## Mus musculus Secernin-1 (Scrn1)

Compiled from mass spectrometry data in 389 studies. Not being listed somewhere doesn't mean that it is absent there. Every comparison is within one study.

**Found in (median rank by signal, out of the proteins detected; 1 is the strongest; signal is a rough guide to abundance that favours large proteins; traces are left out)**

- cultured hippocampal neurons; #110 of 4400 (1 study)
- midbrain; #200 of 5100 (1 study)
- peripheral nerve; #160 of 2900 (1 study)
- striatum; #240 of 4700 (11 studies, middle half 230 to 340)
- frontal cortex; #250 of 4200 (3 studies, 220 to 250)
- olfactory bulb; #240 of 3600 (3 studies, 80 to 260)
- cortico-hippocampal neurons; #260 of 3800 (1 study)
- primary neurons; #310 of 5000 (2 studies, 210 to 400)
- cortical cultures (Mus musculus with Human alphaherpesvirus 1); #320 of 4100 (1 study)
- brain interstitial fluid; #110 of 510 (1 study)
- cortical cultures; #330 of 4200 (1 study)
- cortex; #260 of 2500 (5 studies, 120 to 860)
- cortical neurons; #380 of 4900 (9 studies, middle half 360 to 580)
- nucleus pulposus; #360 of 4300 (1 study)
- sciatic nerve; #410 of 5500 (6 studies, 160 to 780)
- brain; #370 of 4400 (48 studies, middle half 280 to 480)
- suprachiasmatic nucleus; #220 of 1500 (1 study)
- cerebral cortex; #380 of 4400 (16 studies, middle half 340 to 480)
- ventral tegmental area; #330 of 3200 (1 study)
- corpus callosum; #420 of 5100 (2 studies, 400 to 450)
- prefrontal cortex; #450 of 5600 (4 studies, 320 to 460)
- embryonic cerebral cortex; #490 of 6200 (2 studies, 440 to 540)
- thalamus; #460 of 5200 (2 studies, 370 to 550)
- hippocampal neurons; #570 of 7300 (2 studies, 570 to 580)
- hypothalamus; #420 of 3900 (9 studies, middle half 340 to 450)
- cerebellum; #400 of 3500 (12 studies, middle half 310 to 520)
- lens fiber cells; #330 of 2300 (1 study)
- hippocampus; #490 of 4100 (48 studies, middle half 370 to 590)
- GT1-7 cells; #460 of 3700 (1 study)
- neural retina; #630 of 6200 (2 studies, 350 to 920)
- retina; #440 of 3100 (15 studies, middle half 330 to 510)
- Purkinje cells; #410 of 2600 (1 study)
- nucleus accumbens; #340 of 1700 (4 studies, 240 to 390)
- dorsal root ganglion; #730 of 7900 (3 studies, 720 to 780)
- astrocytes; #700 of 6800 (2 studies, 600 to 800)
- cortical neurons (Mus musculus with West Nile virus); #590 of 4800 (1 study)
- cortical astrocytes; #530 of 3900 (2 studies, 160 to 900)
- mixed forebrain culture; #490 of 3300 (1 study)
- brainstem; #610 of 5000 (2 studies, 500 to 720)
- medial forebrain bundle; #330 of 1500 (1 study)
- pancreatic islets; #680 of 5700 (6 studies, 570 to 860)
- caudate putamen; #350 of 1500 (1 study)
- motor cortex; #420 of 2100 (1 study)
- cancer-associated fibroblasts; #710 of 5500 (1 study)
- forebrain excitatory neurons; #660 of 4700 (1 study)
- neocortex; #710 of 5100 (1 study)
- ventral mesencephalon; #380 of 1500 (1 study)
- forebrain; #700 of 4700 (2 studies, 280 to 1100)
- B16 cells; #810 of 5600 (1 study)
- spinal cord; #620 of 3300 (6 studies, 370 to 1200)
- C2C12 myoblasts; #480 of 1700 (1 study)
- circle of Willis; #790 of 4000 (1 study)
- calvarial osteoblasts; #890 of 4800 (1 study)
- tail tendon; #630 of 2300 (1 study)
- medial prefrontal cortex; #660 of 2400 (1 study)
- C2C12 cells; #1100 of 6100 (2 studies, 840 to 1300)
- dentate gyrus; #850 of 3800 (2 studies, 590 to 1100)
- hippocampal slice culture; #580 of 1800 (1 study)
- dentate gyrus granule cell layer; #890 of 3700 (1 study)
- hippocampal CA pyramidal cell layer; #900 of 3800 (1 study)
- lens; #810 of 3100 (2 studies, 680 to 940)
- cone photoreceptors; #490 of 1100 (1 study)
- B16-F10 cells; #1300 of 7400 (1 study)
- iKras PDAC cells; #1100 of 5100 (1 study)
- thoracic aorta; #1600 of 7900 (1 study)
- Neuro-2a cells; #1500 of 6900 (3 studies, 1100 to 1900)
- inhibitory forebrain neurons; #1200 of 3800 (1 study)
- MIN6 cells; #1500 of 5600 (2 studies, 1000 to 2000)
- testis; #1500 of 5500 (8 studies, middle half 1200 to 1800)
- lung tumor; #1500 of 5000 (2 studies, 900 to 2000)
- primary myoblasts; #1600 of 6000 (1 study)
- ear dermis; #920 of 2000 (1 study)
- aorta; #1300 of 4000 (4 studies, 1100 to 2600)
- NCU10K cells; #1300 of 3600 (1 study)
- hippocampal graft (Homo sapiens with Mus musculus); #2000 of 7600 (1 study)
- neural stem cells; #1500 of 4000 (3 studies, 570 to 1500)
- lung fibroblasts; #1900 of 7100 (1 study)
- embryo head; #2000 of 7400 (1 study)
- back skin dermis; #1000 of 1900 (1 study)
- lung; #1800 of 5800 (15 studies, middle half 1300 to 2300)
- spinal cord neural stem cells; #1900 of 5400 (1 study)
- cortical GFP-negative cells; #1800 of 4700 (1 study)
- muscle stem cells; #2000 of 5900 (2 studies, 1300 to 2700)
- neural progenitor cells; #1800 of 4600 (2 studies, 650 to 2900)
- cerebrospinal fluid; #1200 of 1900 (3 studies, 930 to 1200)
- TtT/GF cells; #1200 of 2000 (1 study)
- C2C12 myotubes; #1700 of 3700 (4 studies, 810 to 2600)
- cardiac outflow tract; #2200 of 6200 (1 study)
- superior mesenteric artery; #1400 of 2400 (1 study)
- aortic arch; #1200 of 1700 (1 study)
- podocytes; #1700 of 3500 (1 study)
- RIL-175 cells; #1300 of 1900 (1 study)
- aortic root; #1400 of 2400 (1 study)
- right atrium; #2200 of 5500 (1 study)
- Y1 cells; #1700 of 3400 (1 study)
- spinal cord stem cell cultures; #2600 of 7700 (1 study)
- neuroblastoma tumor; #2900 of 8200 (2 studies, 2500 to 3300)
- pericytes; #2300 of 5000 (1 study)
- brain endothelial cells; #2400 of 4900 (4 studies, 2000 to 2900)
- diaphragm; #2700 of 6100 (1 study)
- epididymal white adipose tissue; #2800 of 6200 (3 studies, 2600 to 4200)
- NSC-34 cells; #2900 of 6300 (1 study)
- NIH-3T3 cells; #2500 of 4900 (1 study)
- MH22a cells; #2900 of 6300 (1 study)
- round spermatids; #2600 of 5200 (1 study)
- left atrium; #2800 of 5500 (1 study)
- colon epithelial cells; #2700 of 4700 (1 study)
- ovary; #3300 of 6900 (2 studies, 3200 to 3500)
- N9 microglia; #3200 of 6300 (1 study)
- fibroblasts; #3600 of 7900 (1 study)
- soleus muscle; #2900 of 4800 (1 study)
- embryonic fibroblasts; #3300 of 6400 (16 studies, middle half 1500 to 4000)
- CD8+ T cells; #3700 of 7700 (2 studies, 2400 to 5000)
- large intestine; #3600 of 7300 (1 study)
- MEF cells; #3100 of 5100 (1 study)
- skeletal muscle; #3800 of 7500 (2 studies, 3300 to 4300)
- pancreatic epithelial cells; #3200 of 5400 (1 study)
- skin; #3300 of 5400 (2 studies, 1400 to 5100)
- stomach; #4100 of 7700 (3 studies, 4000 to 4600)
- glomeruli; #4600 of 9700 (1 study)
- visceral adipose tissue; #3700 of 6400 (2 studies, 2500 to 4900)
- heart; #3500 of 5500 (7 studies, 2300 to 4400)
- embryonic stem cells; #3800 of 6400 (2 studies, 3700 to 3800)
- mammary xenograft tumor (Homo sapiens with Mus musculus); #4200 of 8100 (1 study)
- subcutaneous white adipose tissue; #3700 of 6100 (3 studies, 2700 to 3800)
- gonadal adipose tissue; #3800 of 6400 (1 study)
- subcutaneous adipose tissue; #3800 of 6200 (2 studies, 2300 to 5200)
- skin fibroblasts; #3500 of 5400 (1 study)
- intestine; #4300 of 7800 (2 studies, 4200 to 4500)
- kidney; #4200 of 6600 (5 studies, 2000 to 5600)
- pancreatic cancer cells; #4500 of 7100 (1 study)
- brown adipose tissue; #4500 of 7000 (2 studies, 3700 to 5400)
- colon; #5100 of 8800 (3 studies, 2900 to 5700)
- pancreas; #4700 of 7400 (2 studies)
- tenocytes; #4300 of 6200 (1 study)
- microglia; #4600 of 7000 (3 studies, 4200 to 5000)

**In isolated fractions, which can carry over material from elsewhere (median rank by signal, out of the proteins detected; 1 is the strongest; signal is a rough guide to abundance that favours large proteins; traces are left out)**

- striatum synaptosomes, synaptosomes; #54 of 2500 (1 study)
- cortical neuron neurites, neurites; #160 of 4500 (1 study)
- cerebral cortex, cytosol; #240 of 8200 (1 study)
- astrocytes, culture medium; #160 of 3400 (1 study)
- cortical neuron soma, soma; #270 of 5800 (1 study)
- hippocampus, cytosol; #380 of 7800 (1 study)
- striatum, synaptosomes; #450 of 7800 (1 study)
- cortical cultures, culture medium; #290 of 2500 (1 study)
- cerebellar neurons, axons; #200 of 1100 (1 study)
- MIN6 cells, culture medium; #210 of 1100 (1 study)
- hippocampus, soluble fraction; #240 of 1500 (1 study)
- cortical neurons, axons; #230 of 1100 (1 study)
- brain, extracellular vesicles; #330 of 2100 (1 study)
- cortical cultures, culture medium (Mus musculus with Human alphaherpesvirus 1); #370 of 2600 (1 study)
- inferior colliculus, synaptosome-enriched P2 fraction; #520 of 4700 (1 study)
- brain, synaptic vesicles; #460 of 3100 (1 study)
- cerebral cortex, synaptosomes; #670 of 6400 (2 studies, 660 to 680)
- hippocampus, FACS-sorted mossy fiber synaptosomes; #460 of 2400 (1 study)
- cancer-associated fibroblasts, culture medium; #540 of 3400 (1 study)
- cerebral cortex, synaptoneurosomes; #710 of 5500 (2 studies, 690 to 740)
- synaptosomes; #560 of 3000 (1 study)
- hippocampus, synaptosomes; #710 of 4800 (5 studies, 470 to 1000)
- retina, membranes; #700 of 4200 (1 study)
- brain, synaptoneurosomes; #750 of 4300 (1 study)
- spinal cord, insoluble fraction; #730 of 3800 (1 study)
- cerebral cortex, synaptic fraction; #500 of 1700 (1 study)
- C2C12 cells, cytoplasm; #1100 of 6900 (1 study)
- brain and spinal cord, myelin; #870 of 4400 (1 study)
- brain, mitochondria; #760 of 3100 (1 study)
- cerebellum, synaptic membranes; #760 of 3000 (1 study)
- frontal cortex, synaptosomes; #760 of 3000 (1 study)
- striatum, synaptic membranes; #700 of 2400 (1 study)
- brain, membranes; #870 of 3600 (3 studies, 300 to 1300)
- brain microvessels, microvascular fragments; #1800 of 9100 (1 study)
- lung, nuclear extract; #2100 of 7400 (1 study)

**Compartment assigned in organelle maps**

- plasma membrane (UniProt gives cytoplasm); cortical neurons, primary neurons

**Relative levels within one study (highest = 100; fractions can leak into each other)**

- right atrium 100, left atrium 50, right ventricle 21, left ventricle 19
- podocytes 100
- telencephalon 100, cerebellum 84, lung 54, spleen 40, down to heart 29
- brain 100, kidney 26, liver 25
- brain 100, liver 13, kidney 12
- brain 100, lung 15, large intestine 9, subcutaneous white adipose tissue 8, down to kidney 2
- sciatic nerve 100, dorsal spinal cord 77, dorsal root ganglion 67, paw skin 5
- fractions of neural stem cells: cytosol 100, whole 45, nucleus 3

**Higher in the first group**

- trametinib plus nintedanib (3 days) vs untreated — secreted proteins in concentrated culture supernatant of mouse 9091 pancreatic cancer cells — 2.7x (n=3)
- trametinib plus nintedanib (7 days) vs untreated — secreted proteins in concentrated culture supernatant of mouse 9091 pancreatic cancer cells — 3.2x (n=3)
- 18 months vs 3 months of age, A30P transgenic — cerebrospinal fluid of mice — 2.8x (n=6)
- 24 h of epiblast-like cell induction vs untreated — mouse embryonic stem cells (E14TG2a) differentiated towards epiblast-like cells — 2.1x (n=4)
- 72 h of epiblast-like cell induction vs untreated — mouse embryonic stem cells (E14TG2a) differentiated towards epiblast-like cells — 1.6x (n=4)
- epiblast-like stem cells (72 h) vs 2iL ground state — mouse E14Tg2a embryonic stem cells — quantified only in EpiLSC (n=3)
- Lsd1 knockout vs wild type — mouse CCE embryonic stem cells — 1.5x (n=4)
- Ctu1 knockout vs control, both with 50 nM rapamycin — mouse EPP2 pancreatic cancer cells with doxycycline-induced Cas9 — 2x (n=5)
- 50 nM rapamycin (40 h) vs DMSO in Ctu1 knockout cells — mouse EPP2 pancreatic cancer cells with doxycycline-induced Cas9 — 2.1x (n=5)
- 50 nM rapamycin (40 h) vs DMSO in Elp3 knockout cells — mouse EPP2 pancreatic cancer cells with doxycycline-induced Cas9 — 2.4x (n=5)
- high-fat diet-induced obesity vs chow-fed control — inguinal white adipose tissue of adult male C57BL/6J mice — 1.9x (n=5)
- postnatal day 1 vs embryonic day 15.5, wild type — whole lenses of postnatal day 1 C57BL/6J mice vs whole lenses of embryonic day 15.5 C57BL/6J mice — 1.4x (n=3)
- postnatal day 30 vs postnatal day 1, wild type — whole lenses of postnatal day 30 C57BL/6J mice vs whole lenses of postnatal day 1 C57BL/6J mice — 1.3x (n=3)
- 450 mOsm/l medium vs 350 mOsm/l control, both at 37 °C — quiescent primary lung fibroblasts from mice, grown to confluence in culture — 1.3x (n=2)
- 32 °C vs 37 °C, both in 350 mOsm/l medium — quiescent primary lung fibroblasts from mice, grown to confluence in culture — 1.6x (n=2)
- NHWD870 (4 mg/kg, 3 weeks) vs untreated — testis of six-week-old male C57 mice — 1.3x (n=3)

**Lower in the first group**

- 3 months vs 1 month old, wild type — crude synaptic vesicle fraction from brains of mice — 1.7x (n=3)
- CYLD-deficient vs wild-type, day 3 of reprogramming — mouse embryonic fibroblasts and early iPSC colonies during reprogramming with Yamanaka factors — 1.6x (n=3)
- CYLD-deficient vs wild-type, day 4 of reprogramming — mouse embryonic fibroblasts and early iPSC colonies during reprogramming with Yamanaka factors — 3.2x (n=3)
- day 3 vs day 0 of reprogramming, CYLD-deficient — mouse embryonic fibroblasts and early iPSC colonies during reprogramming with Yamanaka factors — 2.2x (n=3)
- wild-type LSD1 rescue vs Lsd1 knockout — mouse CCE embryonic stem cells — 1.6x (n=4)
- catalytic-mutant LSD1 (A540E/K662A) rescue vs Lsd1 knockout — mouse CCE embryonic stem cells — 1.5x (n=4)
- 48 h vs 0 h — mouse embryonic stem cell-derived gastruloids — quantified only in 0 h (n=3)
- 72 h vs 0 h — mouse embryonic stem cell-derived gastruloids — quantified only in 0 h (n=3)
- 96 h vs 0 h — mouse embryonic stem cell-derived gastruloids — quantified only in 0 h (n=3)
- Kras G12D induction (doxycycline 24 h) vs uninduced — RNA-crosslinked protein interface fraction (OOPS) of mouse iKras pancreatic ductal adenocarcinoma cells — 1.8x (n=6)
- Kras G12D induction (doxycycline 24 h) vs uninduced — organic phase (non-RNA-bound) protein fraction (OOPS) of mouse iKras pancreatic ductal adenocarcinoma cells — 1.7x (n=8)
- 4 weeks vs 1 week of age — kidney of C57BL/6J mice — 1.6x (n=10)
- low arginine vs normal arginine medium, both with DMSO — mouse MBEC4 brain microvascular endothelial cells — 1.5x (n=3)
- low arginine vs normal arginine medium, both with GCN2iB — mouse MBEC4 brain microvascular endothelial cells — 1.6x (n=3)
- osmotic stress (sucrose 450 mosm/L, 24 h) vs control medium, both mock transfected — mouse embryonic fibroblast (MEF) cells — 2.3x (n=5)

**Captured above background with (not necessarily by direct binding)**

- APEX2 labeling vs APEX2-negative control — streptavidin pull-downs from medial forebrain bundle of adult mice with APEX2 expressed in dopaminergic neurons — 2.4x (n=4)
- TMEM192-3xHA anti-HA LysoIP vs untagged background, cells expressing human APOE3 — anti-HA lysosome immunoprecipitates from mouse Neuro-2a neuroblastoma cells — 24x (n=3)
- APEX2 labeling vs APEX2-negative control — streptavidin pull-downs from ventral midbrain of adult mice with APEX2 expressed in dopaminergic neurons — 8.2x (n=4)

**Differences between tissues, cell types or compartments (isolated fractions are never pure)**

- brain capillary fraction vs whole brain lysate — Mus musculus — 12x lower (n=4)
- isolated brain endothelial cells vs full brain tissue — Mus musculus — 13x lower (n=4)
- distal vs proximal colon epithelium — Mus musculus — 1.6x higher (n=4)
- kidney vs brain — Mus musculus — 3.9x lower (n=2)
- kidney vs brain — Mus musculus — 8.2x lower (n=2)
- left atrium vs left ventricle — heart tissue of mice — 2.7x higher (n=3)
- liver vs brain — Mus musculus — 4x lower (n=2)
- liver vs brain — Mus musculus — 7.5x lower (n=2)
- lung vs liver, ZT10 — Mus musculus nuclear extract — quantified only in Lung ZT10 (n=3)
- nucleus vs whole cell input — mouse neural stem cells — 18x lower (n=4)
- nucleus vs cytosol — mouse neural stem cells — 41x lower (n=4)
- pDC vs cDC1 — Mus musculus — quantified only in pDC (n=4)
- podocytes vs endothelial cells — Mus musculus — quantified only in podocyte (n=5)
- outer nuclear layer vs photoreceptor segments, in control mice — Mus musculus — 3.6x higher (n=6)
- right atrium vs right ventricle — heart tissue of mice — 4.7x higher (n=3)